== Library-matched metabolites in feces from people with ulcerative colitis ==

Stool samples were collected from patients with ulcerative colitis whose disease ranged in severity, graded by endoscopic scoring. The samples were profiled by untargeted liquid chromatography–tandem mass spectrometry, and compounds were named by matching fragment spectra to reference libraries. Feces carry host-derived molecules, products of the gut microbiota and remnants of the diet.

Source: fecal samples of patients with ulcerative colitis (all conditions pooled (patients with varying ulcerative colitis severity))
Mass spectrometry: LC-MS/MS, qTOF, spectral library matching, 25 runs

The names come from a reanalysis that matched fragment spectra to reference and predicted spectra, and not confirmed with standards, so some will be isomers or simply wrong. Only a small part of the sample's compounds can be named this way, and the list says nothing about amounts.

12-Ketolithocholic acid — identified in 15 of 25 runs
Piperine — identified in 13 of 25 runs
Cholic acid — identified in 5 of 25 runs
Curcumin — identified in 3 of 25 runs
Glycocholic acid — identified in 3 of 25 runs
Demethoxycurcumin — identified in 2 of 25 runs
Isosakuranetin — identified in 2 of 25 runs
Lithocholic acid — identified in 2 of 25 runs
Lumichrome — identified in 2 of 25 runs
Phenylalanine — identified in 2 of 25 runs
Tyrosine — identified in 2 of 25 runs

Bile acids are prominent, among them the primary acids cholic and glycocholic acid and the bacterially derived secondary acids 12-ketolithocholic and lithocholic acid. Several matches are diet-derived plant compounds: piperine comes from black pepper, and curcumin and demethoxycurcumin come from turmeric, which some people with colitis also take as a supplement. Lumichrome is a breakdown product of riboflavin.